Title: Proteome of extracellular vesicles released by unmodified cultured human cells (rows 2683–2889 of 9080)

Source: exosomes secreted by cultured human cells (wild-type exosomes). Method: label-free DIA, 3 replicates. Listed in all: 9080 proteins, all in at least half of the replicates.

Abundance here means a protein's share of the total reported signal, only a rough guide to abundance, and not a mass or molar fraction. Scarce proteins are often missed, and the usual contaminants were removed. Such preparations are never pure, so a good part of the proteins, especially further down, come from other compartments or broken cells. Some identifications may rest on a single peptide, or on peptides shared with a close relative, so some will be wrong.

2683. Dihydrofolate reductase (DHFR)	40 ppm, known location: mitochondrion and cytoplasm
2684. NF-kappa-B inhibitor-interacting Ras-like protein 2 (NKIRAS2)	40 ppm, known location: cytoplasm
2685. Protein FAM83H (FAM83H)	40 ppm, known location: cytoplasm and cytoskeleton
2686. Kinesin-like protein KIF3A (KIF3A)	40 ppm, known location: cytoplasm and cytoskeleton
2687. Proto-oncogene c-Rel (REL)	40 ppm, known location: nucleus
2688. Triple functional domain protein (TRIO)	40 ppm, known location: cytoplasm and cell projection
2689. Nuclear pore complex protein Nup155 (NUP155)	40 ppm, known location: nucleus and nuclear pore complex
2690. Tetraspanin-2 (TSPAN2)	40 ppm, known location: membrane
2691. Leucine-rich repeat-containing protein 17 (LRRC17)	40 ppm, known location: secreted and extracellular space
2692. Glucosamine-6-phosphate deaminase 1 (GNPDA1)	40 ppm, known location: cytoplasm
2693. Matrix metalloproteinase-23 (MMP23B)	40 ppm, known location: endoplasmic reticulum and membrane
2694. Serine/threonine-protein kinase WNK3 (WNK3)	40 ppm, known location: cytoplasm
2695. Neurofibromin (NF1)	39 ppm, known location: nucleus and nucleolus
2696. Vesicle-trafficking protein SEC22b (SEC22B)	39 ppm, known location: endoplasmic reticulum and Golgi
2697. Zinc finger protein 629 (ZNF629)	39 ppm, known location: nucleus
2698. STE20/SPS1-related proline-alanine-rich protein kinase (STK39)	39 ppm, known location: cytoplasm and nucleus
2699. Density-regulated protein (DENR)	39 ppm, known location: cytoplasm
2700. MAP7 domain-containing protein 1 (MAP7D1)	39 ppm, known location: cytoplasm and cytoskeleton
2701. Proteasome inhibitor PI31 subunit (PSMF1)	39 ppm, known location: cytoplasm and endoplasmic reticulum
2702. General transcription factor IIF subunit 2 (GTF2F2)	39 ppm, known location: nucleus
2703. Protein PALS1 (PALS1)	39 ppm, known location: Golgi and cell membrane
2704. THUMP domain-containing protein 1 (THUMPD1)	39 ppm
2705. Tubulin-specific chaperone C (TBCC)	39 ppm, known location: cytoplasm
2706. 1-phosphatidylinositol 4,5-bisphosphate phosphodiesterase gamma-2 (PLCG2)	39 ppm, known location: membrane raft
2707. ADP-dependent glucokinase (ADPGK)	39 ppm, known location: secreted
2708. RNA 3'-terminal phosphate cyclase-like protein (RCL1)	39 ppm, known location: nucleus and nucleolus
2709. Gamma-taxilin (TXLNG)	39 ppm, known location: nucleus and cytoplasm
2710. Ran-binding protein 3 (RANBP3)	39 ppm, known location: cytoplasm and nucleus
2711. Brain acid soluble protein 1 (BASP1)	39 ppm, known location: cell membrane and cell projection
2712. Chromosome transmission fidelity protein 18 homolog (CHTF18)	39 ppm, known location: nucleus
2713. Dysbindin (DTNBP1)	39 ppm, known location: cytoplasm and cytoplasmic vesicle membrane
2714. Quinone oxidoreductase-like protein 1 (CRYZL1)	39 ppm, known location: early endosome
2715. Actin-histidine N-methyltransferase (SETD3)	39 ppm, known location: cytoplasm and nucleus
2716. Terminal uridylyltransferase 4 (TUT4)	39 ppm, known location: nucleus and cytoplasm
2717. U2 snRNP-associated SURP motif-containing protein (U2SURP)	39 ppm, known location: nucleus
2718. Zinc finger protein 768 (ZNF768)	39 ppm, known location: nucleus and chromosome
2719. A-kinase anchor protein 13 (AKAP13)	39 ppm, known location: cytoplasm and cytosol
2720. Glutathione hydrolase 1 proenzyme (GGT1)	39 ppm, known location: cell membrane
2721. Apoptosis-inducing factor 1, mitochondrial (AIFM1)	39 ppm, known location: mitochondrion and cytoplasm
2722. Myotubularin-related protein 12 (MTMR12)	39 ppm, known location: cytoplasm and sarcoplasmic reticulum
2723. SOSS complex subunit B2 (NABP1)	39 ppm, known location: nucleus
2724. Mediator of DNA damage checkpoint protein 1 (MDC1)	39 ppm, known location: nucleus and chromosome
2725. Leucine-rich repeat flightless-interacting protein 1 (LRRFIP1)	39 ppm, known location: nucleus and cytoplasm
2726. Protein Wnt-5b (WNT5B)	39 ppm, known location: secreted and extracellular space
2727. Xylulose kinase (XYLB)	39 ppm
2728. Sister chromatid cohesion protein PDS5 homolog A (PDS5A)	39 ppm, known location: nucleus
2729. Nucleolar protein 58 (NOP58)	39 ppm, known location: nucleus and nucleolus
2730. G-protein coupled receptor family C group 5 member C (GPRC5C)	39 ppm, known location: cell membrane and cytoplasmic vesicle membrane
2731. Bifunctional heparan sulfate N-deacetylase/N-sulfotransferase 1 (NDST1)	39 ppm, known location: Golgi
2732. Protein PML (PML)	39 ppm, known location: nucleus and nucleoplasm
2733. Syntaxin-7 (STX7)	39 ppm, known location: early endosome membrane
2734. Pikachurin (EGFLAM)	39 ppm, known location: secreted and extracellular space
2735. RNA-binding protein 25 (RBM25)	39 ppm, known location: nucleus and cytoplasm
2736. Nuclear pore complex protein Nup107 (NUP107)	39 ppm, known location: nucleus and nuclear pore complex
2737. Hexosaminidase D (HEXD)	39 ppm, known location: cytoplasm and nucleus
2738. Kinesin-associated protein 3 (KIFAP3)	38 ppm
2739. Protein NDRG2 (NDRG2)	38 ppm, known location: cytoplasm and perinuclear region
2740. rRNA 2'-O-methyltransferase fibrillarin (FBL)	38 ppm, known location: nucleus and nucleolus
2741. ADP-ribosylation factor GTPase-activating protein 2 (ARFGAP2)	38 ppm, known location: cytoplasm and Golgi
2742. FERM and PDZ domain-containing protein 1 (FRMPD1)	38 ppm, known location: cytoplasm and cytosol
2743. Esterase OVCA2 (OVCA2)	38 ppm
2744. Nucleoredoxin (NXN)	38 ppm, known location: cytoplasm and cytosol
2745. tRNA-dihydrouridine(20) synthase [NAD(P)+]-like (DUS2)	38 ppm, known location: cytoplasm and endoplasmic reticulum
2746. Probable ATP-dependent RNA helicase DDX41 (DDX41)	38 ppm, known location: nucleus and cytoplasm
2747. Androglobin (ADGB)	38 ppm, known location: cell projection and cilium
2748. Programmed cell death protein 5 (PDCD5)	38 ppm
2749. Nuclear nucleic acid-binding protein C1D (C1D)	38 ppm, known location: nucleus and cytoplasm
2750. Protein S100-A11 (S100A11)	38 ppm, known location: cytoplasm and nucleus
2751. IQ calmodulin-binding motif-containing protein 1 (IQCB1)	38 ppm, known location: cytoplasm and cytoskeleton
2752. Multivesicular body subunit 12B (MVB12B)	38 ppm, known location: endosome and late endosome membrane
2753. Girdin (CCDC88A)	38 ppm, known location: cell membrane and cytoplasm
2754. Centrosomal protein of 78 kDa (CEP78)	38 ppm, known location: cytoplasm and cytoskeleton
2755. Multivesicular body subunit 12A (MVB12A)	38 ppm, known location: cytoplasm and nucleus
2756. Armadillo repeat-containing X-linked protein 3 (ARMCX3)	38 ppm, known location: mitochondrion and cytoplasm
2757. Sulfotransferase 1A1 (SULT1A1)	38 ppm, known location: cytoplasm
2758. NudC domain-containing protein 2 (NUDCD2)	38 ppm, known location: chromosome and centromere
2759. F-box only protein 3 (FBXO3)	38 ppm, known location: nucleus
2760. H/ACA ribonucleoprotein complex non-core subunit NAF1 (NAF1)	38 ppm, known location: cytoplasm and nucleus
2761. Vesicle-associated membrane protein 3 (VAMP3)	38 ppm, known location: early endosome membrane and recycling endosome membrane
2762. Phosphomannomutase 2 (PMM2)	38 ppm, known location: cytoplasm
2763. Crooked neck-like protein 1 (CRNKL1)	38 ppm, known location: nucleus
2764. DNA ligase 3 (LIG3)	38 ppm, known location: mitochondrion and nucleus
2765. Cytoplasmic dynein 2 intermediate chain 2 (DYNC2I2)	38 ppm, known location: cytoplasm and cytoskeleton
2766. Guanine nucleotide-binding protein G(i) subunit alpha-2 (GNAI2)	38 ppm, known location: cytoplasm and cytoskeleton
2767. Regulator of microtubule dynamics protein 3 (RMDN3)	38 ppm, known location: mitochondrion and cytoplasm
2768. TELO2-interacting protein 2 (TTI2)	38 ppm
2769. Multiple epidermal growth factor-like domains protein 11 (MEGF11)	38 ppm, known location: cell membrane and basolateral cell membrane
2770. ATP-binding cassette sub-family F member 3 (ABCF3)	38 ppm
2771. DNA damage-binding protein 2 (DDB2)	38 ppm, known location: nucleus and chromosome
2772. Centromere-associated protein E (CENPE)	38 ppm, known location: chromosome and centromere
2773. Mesenteric estrogen-dependent adipogenesis protein (MEDAG)	38 ppm, known location: cytoplasm
2774. Mitogen-activated protein kinase kinase kinase 2 (MAP3K2)	38 ppm, known location: cytoplasm and nucleus
2775. A-kinase anchor protein 10, mitochondrial (AKAP10)	38 ppm, known location: mitochondrion and membrane
2776. 3-phosphoinositide-dependent protein kinase 1 (PDPK1)	38 ppm, known location: cytoplasm and nucleus
2777. Inositol hexakisphosphate and diphosphoinositol-pentakisphosphate kinase 2 (PPIP5K2)	38 ppm, known location: cytoplasm and cytosol
2778. General transcription factor IIF subunit 1 (GTF2F1)	38 ppm, known location: nucleus
2779. Serine racemase (SRR)	38 ppm
2780. Soluble calcium-activated nucleotidase 1 (CANT1)	38 ppm, known location: endoplasmic reticulum and Golgi
2781. Palmitoyl-protein thioesterase 1 (PPT1)	37 ppm, known location: lysosome and secreted
2782. Tyrosyl-DNA phosphodiesterase 2 (TDP2)	37 ppm, known location: nucleus and pml body
2783. SCY1-like protein 2 (SCYL2)	37 ppm, known location: cytoplasmic vesicle and clathrin-coated vesicle
2784. Nuclear inhibitor of protein phosphatase 1 (PPP1R8)	37 ppm, known location: nucleus and cytoplasm
2785. Mannose-6-phosphate isomerase (MPI)	37 ppm, known location: cytoplasm
2786. Beta-1,3-galactosyltransferase 6 (B3GALT6)	37 ppm, known location: Golgi
2787. Ribosomal L1 domain-containing protein 1 (RSL1D1)	37 ppm, known location: nucleus and nucleolus
2788. Serine/threonine-protein phosphatase 4 catalytic subunit (PPP4C)	37 ppm, known location: cytoplasm and nucleus
2789. Glucose-induced degradation protein 4 homolog (GID4)	37 ppm
2790. Sorting nexin-12 (SNX12)	37 ppm, known location: membrane
2791. G-protein-signaling modulator 1 (GPSM1)	37 ppm, known location: cytoplasm and cytosol
2792. Trafficking protein particle complex subunit 2-like protein (TRAPPC2L)	37 ppm, known location: cytoplasm and perinuclear region
2793. Ribonuclease H2 subunit C (RNASEH2C)	37 ppm, known location: nucleus
2794. TAF5-like RNA polymerase II p300/CBP-associated factor-associated factor 65 kDa subunit 5L (TAF5L)	37 ppm, known location: nucleus
2795. Retinoblastoma-associated protein (RB1)	37 ppm, known location: nucleus and cytoplasm
2796. Influenza virus NS1A-binding protein (IVNS1ABP)	37 ppm, known location: cytoplasm and cytoskeleton
2797. Kelch repeat and BTB domain-containing protein 8 (KBTBD8)	37 ppm, known location: cytoplasm and cytoskeleton
2798. Sulfate transporter (SLC26A2)	37 ppm, known location: cell membrane and apical cell membrane
2799. Activating molecule in BECN1-regulated autophagy protein 1 (AMBRA1)	37 ppm, known location: endoplasmic reticulum and cytoplasm
2800. Protein PRRC2B (PRRC2B)	37 ppm
2801. Guanylate kinase (GUK1)	37 ppm, known location: photoreceptor inner segment and cytoplasm
2802. R3H and coiled-coil domain-containing protein 1 (R3HCC1)	37 ppm
2803. Selenocysteine-specific elongation factor (EEFSEC)	37 ppm, known location: cytoplasm and nucleus
2804. NEDD4-like E3 ubiquitin-protein ligase WWP1 (WWP1)	37 ppm, known location: cytoplasm and cell membrane
2805. Phosphoribosyltransferase domain-containing protein 1 (PRTFDC1)	37 ppm
2806. ARF GTPase-activating protein GIT2 (GIT2)	37 ppm
2807. Disintegrin and metalloproteinase domain-containing protein 15 (ADAM15)	37 ppm, known location: endomembrane system and cell junction
2808. SWI/SNF-related matrix-associated actin-dependent regulator of chromatin subfamily E member 1 (SMARCE1)	37 ppm, known location: nucleus
2809. Carbohydrate sulfotransferase 11 (CHST11)	37 ppm, known location: Golgi
2810. SWI/SNF complex subunit SMARCC2 (SMARCC2)	37 ppm, known location: nucleus
2811. DDB1- and CUL4-associated factor 6 (DCAF6)	37 ppm, known location: nucleus
2812. V-type proton ATPase 116 kDa subunit a 2 (ATP6V0A2)	37 ppm, known location: cell membrane and endosome membrane
2813. Ribosome biogenesis regulatory protein homolog (RRS1)	37 ppm, known location: nucleus and nucleolus
2814. WD repeat-containing protein 70 (WDR70)	37 ppm
2815. Reticulon-3 (RTN3)	37 ppm, known location: endoplasmic reticulum and Golgi
2816. Glucoside xylosyltransferase 1 (GXYLT1)	37 ppm, known location: membrane
2817. Colorectal mutant cancer protein (MCC)	37 ppm, known location: cell membrane and cell projection
2818. Ras-related protein Rab-18 (RAB18)	37 ppm, known location: endoplasmic reticulum and Golgi
2819. Islet cell autoantigen 1 (ICA1)	37 ppm, known location: cytoplasm and cytosol
2820. Low-density lipoprotein receptor-related protein 6 (LRP6)	36 ppm, known location: cell membrane and endoplasmic reticulum
2821. Ferritin light chain (FTL)	36 ppm, known location: cytoplasmic vesicle and autophagosome
2822. Protein PRR14L (PRR14L)	36 ppm
2823. Pogo transposable element with KRAB domain (POGK)	36 ppm, known location: nucleus
2824. Vacuolar fusion protein CCZ1 homolog B (CCZ1B/CCZ1)	36 ppm, known location: lysosome
2825. Liprin-alpha-3 (PPFIA3)	36 ppm, known location: cytoplasm and cytoplasmic vesicle
2826. WD repeat-containing protein 3 (WDR3)	36 ppm, known location: nucleus and nucleolus
2827. Cleavage and polyadenylation specificity factor subunit 6 (CPSF6)	36 ppm, known location: nucleus and nucleoplasm
2828. Peroxiredoxin-4 (PRDX4)	36 ppm, known location: cytoplasm and endoplasmic reticulum
2829. FYVE and coiled-coil domain-containing protein 1 (FYCO1)	36 ppm, known location: cytoplasmic vesicle and autophagosome
2830. Protocadherin Fat 4 (FAT4)	36 ppm, known location: membrane
2831. Rap1 GTPase-GDP dissociation stimulator 1 (RAP1GDS1)	36 ppm, known location: cytoplasm and cytosol
2832. Origin recognition complex subunit 3 (ORC3)	36 ppm, known location: nucleus and chromosome
2833. Switch-associated protein 70 (SWAP70)	36 ppm, known location: cytoplasm and cell membrane
2834. BLOC-2 complex member HPS3 (HPS3)	36 ppm, known location: cytoplasm and cytosol
2835. Phosphatidylinositol-3-phosphatase SAC1 (SACM1L)	36 ppm, known location: endoplasmic reticulum and Golgi
2836. Lymphocyte function-associated antigen 3 (CD58)	36 ppm, known location: cell membrane
2837. PDZ and LIM domain protein 1 (PDLIM1)	36 ppm, known location: cytoplasm and cytoskeleton
2838. 60S ribosomal export protein NMD3 (NMD3)	36 ppm, known location: cytoplasm and nucleus
2839. Ras suppressor protein 1 (RSU1)	36 ppm
2840. Protein FAM171A2 (FAM171A2)	36 ppm, known location: membrane
2841. 3'-5' RNA helicase YTHDC2 (YTHDC2)	36 ppm, known location: cytoplasm and perinuclear region
2842. Pre-mRNA-splicing factor 38A (PRPF38A)	36 ppm, known location: nucleus
2843. CCAAT/enhancer-binding protein epsilon (CEBPE)	36 ppm, known location: nucleus
2844. Speckle targeted PIP5K1A-regulated poly(A) polymerase (TUT1)	36 ppm, known location: nucleus and nucleolus
2845. Cytochrome c oxidase subunit 7A2, mitochondrial (COX7A2)	36 ppm, known location: mitochondrion
2846. WD repeat domain phosphoinositide-interacting protein 2 (WIPI2)	36 ppm, known location: preautophagosomal structure membrane
2847. Protein disulfide-isomerase A4 (PDIA4)	36 ppm, known location: endoplasmic reticulum and melanosome
2848. Choline transporter-like protein 2 (SLC44A2)	36 ppm, known location: cell membrane and mitochondrion
2849. Tripeptidyl-peptidase 1 (TPP1)	36 ppm, known location: lysosome and melanosome
2850. Brefeldin A-inhibited guanine nucleotide-exchange protein 2 (ARFGEF2)	36 ppm, known location: cytoplasm and membrane
2851. Bcl-2-like protein 13 (BCL2L13)	36 ppm, known location: mitochondrion and nucleus
2852. Metal transporter CNNM4 (CNNM4)	36 ppm, known location: cell membrane
2853. 3'-5' exoribonuclease 1 (ERI1)	36 ppm, known location: cytoplasm and nucleus
2854. Microsomal glutathione S-transferase 2 (MGST2)	36 ppm, known location: endoplasmic reticulum and microsome membrane
2855. Transmembrane 9 superfamily member 2 (TM9SF2)	36 ppm, known location: endosome membrane and Golgi
2856. Peroxisomal targeting signal 1 receptor (PEX5)	36 ppm, known location: cytoplasm and cytosol
2857. Probable ATP-dependent RNA helicase DHX35 (DHX35)	36 ppm
2858. Histone acetyltransferase p300 (EP300)	36 ppm, known location: cytoplasm and nucleus
2859. BTB/POZ domain-containing protein KCTD3 (KCTD3)	36 ppm, known location: cell membrane
2860. Raftlin (RFTN1)	36 ppm, known location: cell membrane and cytoplasm
2861. Torsin-1A-interacting protein 2 (TOR1AIP2)	36 ppm, known location: endoplasmic reticulum and nucleus
2862. Guanine nucleotide exchange factor MSS4 (RABIF)	36 ppm
2863. MAP kinase-activated protein kinase 2 (MAPKAPK2)	35 ppm, known location: cytoplasm and nucleus
2864. Denticleless protein homolog (DTL)	35 ppm, known location: nucleus and cytoplasm
2865. Protein phosphatase 1 regulatory subunit 14B (PPP1R14B)	35 ppm, known location: cytoplasm
2866. Sorting nexin-17 (SNX17)	35 ppm, known location: cytoplasm and early endosome
2867. BTB/POZ domain-containing protein KCTD6 (KCTD6)	35 ppm, known location: cytoplasm and myofibril
2868. Solute carrier family 12 member 4 (SLC12A4)	35 ppm, known location: cell membrane
2869. GMP reductase 2 (GMPR2)	35 ppm
2870. Sclerostin domain-containing protein 1 (SOSTDC1)	35 ppm, known location: secreted
2871. Late secretory pathway protein AVL9 homolog (AVL9)	35 ppm, known location: recycling endosome and membrane
2872. Myocardin-related transcription factor A (MRTFA)	35 ppm, known location: cytoplasm and nucleus
2873. Transcription elongation factor A protein-like 4 (TCEAL4)	35 ppm, known location: nucleus
2874. DDB1- and CUL4-associated factor 16 (DCAF16)	35 ppm, known location: nucleus
2875. Alpha-catulin (CTNNAL1)	35 ppm, known location: cytoplasm and cytoskeleton
2876. Peroxiredoxin-like 2A (PRXL2A)	35 ppm, known location: cytoplasm and secreted
2877. CKLF-like MARVEL transmembrane domain-containing protein 3 (CMTM3)	35 ppm, known location: membrane
2878. Bifunctional epoxide hydrolase 2 (EPHX2)	35 ppm, known location: cytoplasm and peroxisome
2879. Zinc finger CCHC domain-containing protein 3 (ZCCHC3)	35 ppm, known location: cytoplasm
2880. Thyroid receptor-interacting protein 11 (TRIP11)	35 ppm, known location: Golgi and cytoplasm
2881. RNA-binding protein 42 (RBM42)	35 ppm, known location: nucleus and cytoplasm
2882. Phosphatidylinositol-3,5-bisphosphate 3-phosphatase MTMR14 (MTMR14)	35 ppm, known location: cytoplasm
2883. Nicastrin (NCSTN)	35 ppm, known location: membrane and cytoplasmic vesicle membrane
2884. E3 ubiquitin-protein ligase RNF31 (RNF31)	35 ppm, known location: cytoplasm
2885. Elongator complex protein 4 (ELP4)	35 ppm, known location: cytoplasm and nucleus
2886. Protein YIPF3 (YIPF3)	35 ppm, known location: cell membrane and cytoplasm
2887. DnaJ homolog subfamily B member 6 (DNAJB6)	35 ppm, known location: cytoplasm and perinuclear region
2888. Exosome complex component RRP43 (EXOSC8)	35 ppm, known location: cytoplasm and nucleus
2889. DNA helicase B (HELB)	35 ppm, known location: nucleus and cytoplasm